# Toxoplasma gondii protein-serine/threonine phosphatase (TGGT1_270320)

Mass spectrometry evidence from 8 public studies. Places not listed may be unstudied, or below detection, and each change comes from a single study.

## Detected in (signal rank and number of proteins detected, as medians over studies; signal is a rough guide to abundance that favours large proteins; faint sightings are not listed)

* cultured cells: rank 360 of 2600 (1 study)
* tachyzoites: rank 500 of 4400 (3 studies, 320 to 650)

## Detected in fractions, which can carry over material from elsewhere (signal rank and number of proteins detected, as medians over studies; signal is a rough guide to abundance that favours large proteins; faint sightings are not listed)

* tachyzoites, secreted proteins: rank 81 of 610 (1 study)
* tachyzoites, vesicle-depleted supernatant: rank 83 of 510 (1 study)

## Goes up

* Toxoplasma gondii infection vs uninfected — cultured human cells — quantified only in infected (n=6)

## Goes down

* RNA-binding-deficient TgPRO mutant vs wild-type TgPRO, both at ambient 21% oxygen — Toxoplasma gondii tachyzoites (RH dKU80 background) complemented with TgPRO, grown in human fibroblasts and isolated — 1.3× (n=3)

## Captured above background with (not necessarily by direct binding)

* HCE1-HA pull-down vs untagged RH control pull-down — anti-HA pull-downs from human foreskin fibroblasts infected with Toxoplasma gondii RH strain — quantified only in HCE1-HA (n=2)